Title: Lumican (Lum) in Mus musculus [P51885]

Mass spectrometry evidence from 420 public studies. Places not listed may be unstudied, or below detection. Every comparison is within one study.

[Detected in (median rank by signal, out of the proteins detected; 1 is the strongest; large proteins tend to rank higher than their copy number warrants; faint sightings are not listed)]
  subcutaneous white adipose tissue; #11 of 6100 (3 studies, 8 to 15)
  back skin dermis; #11 of 1900 (1 study)
  paw skin; #31 of 6900 (2 studies, 20 to 42)
  superior mesenteric artery; #20 of 2400 (1 study)
  mammary xenograft tumor (Homo sapiens with Mus musculus); #37 of 8100 (1 study)
  cecal submucosal edema; #19 of 2100 (1 study)
  skin; #24 of 2600 (4 studies, 11 to 67)
  thoracic aorta; #34 of 4400 (2 studies, 22 to 45)
  aorta; #28 of 2800 (6 studies, 13 to 51)
  cornea (Mus musculus with Homo sapiens); #16 of 830 (1 study)
  adipose tissue; #48 of 6500 (1 study)
  sciatic nerve; #46 of 5500 (6 studies, 28 to 200)
  cornea; #20 of 1000 (2 studies, 18 to 22)
  gonadal adipose tissue; #53 of 6400 (1 study)
  aortic root; #33 of 2400 (1 study)
  ear dermis; #35 of 2000 (1 study)
  subcutaneous adipose tissue; #67 of 6200 (2 studies, 16 to 120)
  amniotic fluid; #20 of 530 (1 study)
  small mesenteric artery; #29 of 1100 (1 study)
  periodontal ligament; #20 of 500 (1 study)
  carotid artery; #16 of 300 (1 study)
  large intestine; #92 of 7300 (1 study)
  tendon; #63 of 2300 (3 studies, 43 to 120)
  flexor digitorum brevis muscle; #57 of 1700 (1 study)
  epididymal white adipose tissue; #97 of 4800 (5 studies, 58 to 1300)
  forepaw; #84 of 3500 (1 study)
  back skin; #90 of 3600 (1 study)
  visceral adipose tissue; #130 of 6300 (2 studies, 80 to 170)
  stomach; #160 of 7700 (3 studies, 110 to 180)
  cecum; #130 of 4200 (1 study)
  dorsal root ganglion; #170 of 7900 (3 studies, 110 to 280)
  rectus femoris muscle; #110 of 2700 (1 study)
  muscle; #140 of 3500 (3 studies, 140 to 220)
  ascites; #96 of 1500 (2 studies, 89 to 100)
  cochlea; #96 of 1300 (1 study)
  ovary; #260 of 6900 (2 studies, 250 to 260)
  calvaria; #210 of 4600 (1 study)
  intestinal crypt (Paneth cell-enriched); #99 of 1000 (1 study)
  intestinal smooth muscle; #100 of 960 (1 study)
  sublingual gland; #210 of 3900 (1 study)
  lung; #240 of 5000 (21 studies, middle half 170 to 550)
  small intestine; #270 of 6000 (2 studies, 200 to 330)
  skeletal muscle; #190 of 3000 (18 studies, middle half 130 to 240)
  extensor digitorum longus muscle; #200 of 3400 (2 studies, 190 to 220)
  peripheral nerve; #190 of 2900 (1 study)
  peritoneal fluid; #46 of 160 (1 study)
  seminal vesicle; #86 of 560 (1 study)
  diaphragm; #290 of 6100 (1 study)
  efferent mesenteric lymph; #71 of 350 (1 study)
  muscle-tendon junction; #220 of 3400 (1 study)
  pancreatic ductal adenocarcinoma xenograft (Homo sapiens with Mus musculus); #200 of 2800 (1 study)
  colon; #220 of 3300 (12 studies, middle half 110 to 300)
  prostate; #220 of 3100 (2 studies, 190 to 250)
  soleus muscle; #230 of 3500 (8 studies, middle half 200 to 270)
  humerus; #65 of 240 (1 study)
  blood plasma; #88 of 440 (19 studies, middle half 82 to 100)
  brown adipose tissue; #260 of 3800 (12 studies, middle half 210 to 340)
  afferent mesenteric lymph; #81 of 330 (1 study)
  gastrocnemius muscle; #220 of 2300 (8 studies, middle half 210 to 320)
  blood serum; #88 of 350 (7 studies, 56 to 120)
  bronchoalveolar lavage fluid; #150 of 1100 (3 studies, 130 to 450)
  aortic arch; #200 of 1700 (3 studies, 22 to 220)
  synovial fluid; #220 of 2000 (1 study)
  jejunum; #370 of 5400 (3 studies, 68 to 480)
  cerebrospinal fluid; #170 of 1100 (7 studies, 120 to 220)
  intestine; #410 of 6000 (4 studies, 140 to 1000)
  middle cerebral artery; #170 of 1100 (1 study)
  gonadal white adipose tissue; #180 of 1000 (1 study)
  quadriceps muscle; #300 of 3100 (3 studies, 300 to 350)
  submandibular gland; #350 of 3900 (1 study)
  tibialis anterior muscle; #250 of 1900 (4 studies, 200 to 310)
  colon (Mus musculus with Citrobacter rodentium); #400 of 4700 (1 study)
  triceps brachii muscle; #270 of 2000 (1 study)
  intestinal crypts; #380 of 3800 (2 studies, 190 to 560)
  right ventricle; #420 of 4800 (4 studies, 310 to 680)
  ileum (Mus musculus with Schistosoma mansoni); #210 of 1100 (1 study)
  neuroblastoma tumor; #620 of 8200 (2 studies, 390 to 850)
  right atrium; #510 of 5500 (2 studies, 400 to 630)
  thymus; #630 of 7900 (2 studies, 320 to 950)
  blood plasma (Mus musculus with Candida albicans); #150 of 450 (1 study)
  urine; #280 of 1300 (2 studies, 120 to 430)
  distal colon; #590 of 6000 (1 study)
  spleen; #620 of 6600 (9 studies, middle half 470 to 1000)
  heart; #490 of 3400 (36 studies, middle half 360 to 580)
  ileum; #340 of 1600 (3 studies, 230 to 900)
  gonadal white adipocytes; #750 of 7600 (1 study)
  proximal colon; #670 of 5900 (1 study)
  lacrimal gland; #330 of 1500 (1 study)
  skeletal muscle endothelial cells; #250 of 810 (1 study)
  left atrium; #650 of 5300 (2 studies, 500 to 800)
  left ventricle; #660 of 4700 (6 studies, 380 to 1500)
  hepatocellular carcinoma tumor; #330 of 1100 (1 study)
  pancreas; #840 of 7000 (3 studies, 450 to 840)
  heart infarct border zone; #580 of 2900 (1 study)
  embryo head; #930 of 7400 (1 study)
  heart left ventricle; #560 of 2500 (8 studies, middle half 550 to 820)
  abscess interface (Mus musculus with Staphylococcus aureus); #560 of 2200 (1 study)
  circle of Willis; #790 of 4000 (1 study)
  testis; #870 of 4800 (10 studies, middle half 380 to 1000)
  forearm bone; #1000 of 6400 (1 study)
  femur; #790 of 3700 (2 studies, 13 to 1600)
  pelvis; #1100 of 6100 (1 study)
  heart endothelial cells; #390 of 820 (1 study)
  skeletal muscle fibers; #470 of 1000 (2 studies, 200 to 740)
  tenocytes; #1200 of 6200 (1 study)
  lung endothelial cells; #460 of 900 (1 study)
  kidney; #1100 of 5500 (22 studies, middle half 750 to 1400)
  kidney abscess (Mus musculus with Staphylococcus aureus); #720 of 2100 (1 study)
  spinal cord; #910 of 3400 (4 studies, 360 to 1800)
  lung tumor; #1100 of 5000 (2 studies, 880 to 1300)
  Hoxb8-FL cells; #830 of 2600 (1 study)
  bone marrow; #1400 of 7600 (2 studies, 1300 to 1600)
  cardiomyocytes; #1300 of 5500 (1 study)
  cardiac outflow tract; #1400 of 6200 (1 study)
  saliva; #910 of 2700 (1 study)
  intestinal villus; #570 of 1000 (1 study)
  kidney cortex; #760 of 1800 (1 study)
  liver; #1300 of 4900 (80 studies, middle half 1000 to 1700)
  cerebral microvessels; #1100 of 2300 (1 study)
  primary myoblasts; #1800 of 6000 (1 study)
  sperm; #1600 of 4200 (3 studies, 1600 to 1800)
  gastric epithelial cells; #2100 of 4400 (1 study)
  olfactory bulb; #1700 of 2800 (1 study)
  glomerulus; #2500 of 6100 (3 studies, 870 to 2500)
  cerebellum; #2700 of 6300 (2 studies, 950 to 4400)
  podocytes; #2900 of 7400 (1 study)
  muscle satellite cells; #1800 of 2700 (1 study)
  colon epithelium (Mus musculus with Citrobacter rodentium); #2900 of 6300 (1 study)
  CD4+ T cells; #3100 of 7400 (2 studies, 2900 to 3400)
  head; #2900 of 5800 (1 study)
  hematopoietic stem cells; #2700 of 5100 (2 studies, 630 to 4900)
  pancreatic islets; #3300 of 7200 (2 studies, 2400 to 4100)
  colon epithelial cells; #3300 of 7300 (2 studies, 2800 to 3800)
  cerebral cortex; #3200 of 6900 (4 studies, 2300 to 3600)
  cortex; #3600 of 6700 (1 study)
  γδT17 cells; #3500 of 6100 (1 study)
  neocortex; #3200 of 5100 (1 study)
  microglia; #3900 of 7400 (1 study)
  hepatoma cells; #4200 of 8600 (1 study)
  calvarial osteoblasts; #3300 of 4800 (1 study)
  hippocampus; #3900 of 6800 (4 studies, 2300 to 4700)
  liver sinusoidal endothelial cells; #3900 of 6500 (1 study)
  hepatocytes; #3800 of 5900 (2 studies, 2700 to 4900)
  LM3 cells; #3800 of 5800 (1 study)
  neural retina; #3700 of 5300 (1 study)
  brain; #4400 of 6900 (7 studies, 1300 to 5800)
  spermatocytes; #4500 of 7000 (1 study)
  intestinal epithelial cells; #5000 of 7300 (1 study)
  hippocampal graft (Homo sapiens with Mus musculus); #5300 of 7600 (1 study)

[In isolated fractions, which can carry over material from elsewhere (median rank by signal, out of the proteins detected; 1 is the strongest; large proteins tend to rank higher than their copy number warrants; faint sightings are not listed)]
  cultured cancer cell lines, extracellular vesicles; #34 of 1400 (1 study)
  tail tendon, soluble fraction; #65 of 2600 (1 study)
  blood serum, glycoprotein enrichment; #37 of 600 (1 study)
  dermal fibroblasts, extracellular matrix; #22 of 110 (1 study)
  lung, insoluble fraction; #94 of 2000 (1 study)
  gonadal white adipocytes, culture medium; #190 of 6900 (1 study)
  prostate dorsolateral lobe, extracellular matrix; #79 of 1200 (1 study)
  skeletal muscle, insoluble fraction; #98 of 1800 (1 study)
  brain endothelial cells, extracellular vesicles; #170 of 4900 (1 study)
  tail tendon, high salt/SDS extract; #84 of 1100 (1 study)
  blood serum, depleted of abundant proteins; #77 of 740 (3 studies, 72 to 99)
  mouse embryonic fibroblasts, extracellular vesicles; #51 of 280 (1 study)
  bone marrow neutrophils, neutrophil extracellular traps (Mus musculus with SFTS virus); #200 of 4200 (1 study)
  liver, extracellular matrix; #170 of 2800 (1 study)
  blood serum, HDL; #84 of 610 (1 study)
  blood plasma, depleted of abundant proteins; #51 of 180 (1 study)
  skeletal muscle, soluble fraction; #210 of 3100 (1 study)
  pancreas, extracellular matrix-enriched fraction; #140 of 1200 (1 study)
  skeletal muscle, cytosol; #160 of 1500 (1 study)
  blood serum, VLDL; #140 of 960 (1 study)
  lung, nuclear extract; #400 of 7400 (1 study)
  triceps brachii muscle, soluble fraction; #150 of 720 (1 study)
  lung, soluble fraction; #250 of 1900 (1 study)
  sciatic nerve, myelin; #210 of 1000 (1 study)
  MC3T3-E1 osteoblasts, extracellular vesicles; #190 of 650 (1 study)
  primary hepatocytes, culture medium; #420 of 2900 (1 study)
  dermal fibroblasts, culture medium; #300 of 1200 (2 studies, 71 to 520)
  heart, mitochondria; #490 of 3000 (1 study)
  heart, decellularized extracellular matrix; #560 of 2600 (1 study)
  gastrocnemius muscle, soluble fraction; #820 of 4300 (1 study)
  heart, membranes; #920 of 4900 (1 study)
  astrocytes, culture medium; #870 of 3400 (1 study)
  kidney, nuclear extract; #1300 of 7200 (1 study)
  pancreas, soluble fraction; #1100 of 4000 (1 study)

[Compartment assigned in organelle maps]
  cytoplasm (UniProt gives secreted and extracellular space); liver

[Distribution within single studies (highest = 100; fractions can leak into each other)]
  right atrium 100, left atrium 72, right ventricle 53, left ventricle 36
  lung 100, heart 74, skeletal muscle 44, liver 43, down to cerebellum 22
  kidney 100, liver 69, brain 24
  intestinal crypt (Paneth cell-enriched) 100, intestinal smooth muscle 85, intestinal villus 15
  tendon 100, muscle-tendon junction 33, skeletal muscle 30
  kidney 100, liver 77, brain 29
  subcutaneous white adipose tissue 100, skeletal muscle 41, gonadal adipose tissue 32, large intestine 17, down to brain 1
  sciatic nerve 100, paw skin 83, dorsal root ganglion 27, dorsal spinal cord 1
  septum 100, cerebellum 62, olfactory bulb 49, hippocampus 39, down to frontal cortex 25
  fractions of 4T1 cells: small extracellular vesicles 100, motile vesicles 21, 2800 g pellet 19, large extracellular vesicles 10, down to blebbisomes 3

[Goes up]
  A30P alpha-synuclein transgenic vs wild type, at 18 months of age [cerebrospinal fluid of mice]: 1.7x (n=6)
  18 months vs 3 months of age, A30P transgenic [cerebrospinal fluid of mice]: 1.6x (n=6)
  C. rodentium-attached vs non-attached cells, wild-type infection at 6 dpi [EpCAM+ colonic epithelial cells sorted from distal colon of C57BL/6 mice]: 2.2x (n=3)
  C. rodentium-attached vs non-attached cells, CRM12 infection at 6 dpi [EpCAM+ colonic epithelial cells sorted from distal colon of C57BL/6 mice]: 2.1x (n=3)
  4 weeks high-fat diet then 4 weeks chow vs 8 weeks regular chow [epididymal visceral white adipose tissue of mice]: 1.7x (n=5)
  Fbn1 G234D/G234D homozygous mutant vs wild type [secretome of cultured mouse dermal fibroblasts]: 3.7x (n=3)
  heterozygous Chchd10 mutant knock-in vs wild type [heart tissue of mice]: 1.6x (n=4)
  AAV wild-type Rbm20 vs PBS, in wild-type mice [hearts of mice]: 2x (n=4)
  Rbm20-R636Q homozygous (DCM) vs wild type, both given PBS [hearts of mice]: 1.6x (n=4)
  desmin knock-out vs wild type [left ventricular cardiac tissue of six-month-old mice]: 2.9x (n=5)
  Rbm20 P635L knock-in vs wild type [NP-40 soluble fraction of left ventricles of 14-17 week old mice]: 1.4x (n=6)
  unilateral ureteral obstruction vs sham operation [kidney of adult mice]: 57x (n=5)
  liver-specific Uox knockout vs control [kidney of mice with hepatocyte-specific Uox deletion and control mice]: 2.2x (n=6)
  CCl4 vs olive oil control [liver of male C57BL/6 mice]: 1.7x (n=3)
  hepatocyte Tsc1 knockout with RagA GTP vs wild type [livers of adult female mice after 24 h fasting]: 2x (n=4)
  advanced NASH (fibrotic) vs normal [liver of mice]: 4.4x (n=8)
  high-fat diet vs regular chow diet, 6 months [liver of Ldlr-deficient mice]: 1.5x (n=6)
  hepatocyte-specific Atg7 knockout vs control [cytoplasmic fraction of livers from 3-month-old C57BL/6 mice]: 4x
  hepatocyte Atg7 knockout with p62 S351A vs control [cytoplasmic fraction of livers from 3-month-old C57BL/6 mice]: 4.3x
  IgE and IL-4 vs untreated [cultured primary mouse mast cells]: 1.9x (n=4)
  valinomycin vs vehicle [mouse NIH-3T3 fibroblasts]: 4.6x (n=3)
  valinomycin with oleic acid vs valinomycin alone [mouse NIH-3T3 fibroblasts]: 2.8x (n=3)
  14-week-old vs 4-week-old females [sciatic nerve of C57BL/6J mice]: 1.5x (n=3)
  old vs young [back skin of mice]: 1.7x (n=4)
  4 weeks vs 1 week of age [spleen of C57BL/6J mice]: 1.8x (n=10)
  oim/oim vs wild type, C57BL/6J background [tail tendon of 18-week-old female C57BL/6J mice, high-salt and SDS extract fraction]: 2.1x (n=3)
  corneal abrasion (18 h) vs basal, in Pax6+/+ mice [tears of adult female mice]: quantified only in Female WT abraded (n=5)
  corneal abrasion (18 h) vs basal, in Pax6+/+ mice [tears of adult male mice]: quantified only in Male WT abraded (n=5)
  human aromatase overexpression (AROM+) vs wild type [testis of 11-month-old male mice]: 6.3x (n=3)
  proximal tubule megalin deletion vs Cre-negative control, before cardiac arrest and CPR [24 h urine collections from adult LRP2(fl/fl);apoE-Cre mice]: 14x (n=2)

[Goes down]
  Myc knockout vs control [splenic follicular B cells from mice, sorted and activated in culture with anti-IgM and IL-4 for 24 h]: quantified only in Control (n=3)
  day 15 vs day 13 [amniotic fluid of mouse fetuses]: 1.5x (n=3)
  angiotensin II infusion vs saline [aorta segments of adult male Apoe-/- mice]: 1.7x (n=48)
  angiotensin II infusion vs saline [aorta segments of adult male Ldlr-/- mice]: 1.7x (n=48)
  anti-IgM (40 h) vs naive [B cells purified from lymph nodes of adult C57BL/6 mice]: quantified only in naive (n=3)
  anti-IgM + anti-CD40 (40 h) vs naive [B cells purified from lymph nodes of adult C57BL/6 mice]: quantified only in naive (n=3)
  anti-IgM + anti-CD40 + IL-4 (40 h) vs naive [B cells purified from lymph nodes of adult C57BL/6 mice]: quantified only in naive (n=3)
  anti-IgM + IL-4 (40 h) vs naive [B cells purified from lymph nodes of adult C57BL/6 mice]: quantified only in naive (n=3)
  Candida albicans infection vs naive, in wild-type mice [blood plasma of C57BL/6J wild-type mice]: 2x (n=6)
  Candida albicans infection vs naive, in TCRα-deficient mice [blood plasma of TCRα-deficient mice]: 1.7x (n=6)
  yeast infection (72 h) vs naive, in wild-type mice [blood plasma of 8-week-old C57BL/6J wild-type mice]: 1.9x (n=6)
  yeast infection (72 h) vs naive, in TCRα-knockout mice [blood plasma of 8-week-old TCRα-knockout mice]: 1.7x (n=6)
  5 days after Trypanosoma brucei brucei infection vs before infection, in haptoglobin-knockout mice [blood plasma of haptoglobin-knockout mice]: 2.8x (n=4)
  12 days after Trypanosoma brucei brucei infection vs before infection, in control Black mice [blood plasma of C57BL/6 (Black) mice]: 3x (n=3)
  12 days after Trypanosoma brucei brucei infection vs before infection, in haptoglobin-knockout mice [blood plasma of haptoglobin-knockout mice]: 2.4x (n=3)
  malaria-associated ARDS at 7 days post-infection vs uninfected control [serum of adult male DBA/2 mice]: 1.8x (n=4)
  malaria-associated ARDS at 9 days post-infection vs uninfected control [serum of adult male DBA/2 mice]: 2.8x (n=4)
  malaria-associated ARDS at 7 days post-infection vs uninfected control [DTT/ACN-treated serum of adult male DBA/2 mice]: 3.4x (n=4)
  malaria-associated ARDS at 9 days post-infection vs uninfected control [DTT/ACN-treated serum of adult male DBA/2 mice]: 16x (n=4)
  LPS (48 h) vs unchallenged, wild type mice [bronchoalveolar lavage fluid of mice]: 1.6x
  LPS (48 h) vs unchallenged, mannose receptor knockout mice [bronchoalveolar lavage fluid of mice]: 1.5x
  DSS colitis day 80 vs healthy [decellularized extracellular matrix of colon from mice]: 2.5x (n=5)
  wild-type Citrobacter rodentium infection vs uninfected [intestinal epithelial cells isolated from the colon of mice]: 1.6x (n=2)
  24 h 2D culture of primary hepatocytes vs whole liver [primary hepatocytes isolated from liver of adult male C57BL/6NTac mice and 2D-cultured vs liver of adult male C57BL/6NTac mice]: 25x (n=8)
  zygotene vs leptotene spermatocytes [sorted male germ cells from mouse testis]: 2.9x (n=3)

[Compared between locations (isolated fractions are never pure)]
  MoVes vs small EVs [extracellular vesicles from mouse 4T1 breast cancer cells]: 4.2x lower (n=3)
  brain capillary fraction vs whole brain lysate [Mus musculus]: 9.4x higher (n=4)
  dorsal spinal cord vs dorsal root ganglia [Mus musculus]: 58x lower (n=6)
  heart vs skeletal muscle [Mus musculus]: 1.6x higher (n=4)
  crypt region (Paneth cell-enriched) vs villi [laser-capture microdissected regions of mouse small intestine]: 6.5x higher (n=3)
  villi vs crypts, both pair-fed [Mus musculus]: 2.5x lower (n=7)
  kidney vs brain [Mus musculus]: 4x higher (n=2)
  kidney vs brain [Mus musculus]: 3.3x higher (n=2)
  kidney vs liver, ZT4 [Mus musculus nuclear extract]: 3.9x higher (n=3)
  kidney vs liver, ZT7 [Mus musculus nuclear extract]: 3.4x higher (n=3)
  left atrium vs left ventricle [heart tissue of mice]: 1.9x higher (n=3)
  liver vs brain [Mus musculus]: 2.8x higher (n=2)
  liver vs brain [Mus musculus]: 2.6x higher (n=2)
  lung vs liver, ZT7 [Mus musculus nuclear extract]: 24x higher (n=3)
  lung vs liver, ZT10 [Mus musculus nuclear extract]: 11x higher (n=3)
  right atrium vs right ventricle [heart tissue of mice]: 1.7x higher (n=3)
  type IIx vs type I fibers [myosin-heavy-chain-immunolabeled, laser-microdissected skeletal muscle fibers from soleus and tibialis anterior of wild-type mice]: 1.8x lower (n=13)
  epithelial cell-enriched fraction vs whole jejunum tissue [Mus musculus]: 4.7x lower (n=9)
  exosomes vs parental cell lysate [Mus musculus T-cell blasts]: quantified only in CD8 exosomes (n=3)
  tendon vs central muscle [soleus muscle of mice, dissected into parts]: 3.3x higher (n=4)
  tendon vs muscle-tendon junction [soleus muscle of mice, dissected into parts]: 3.2x higher (n=4)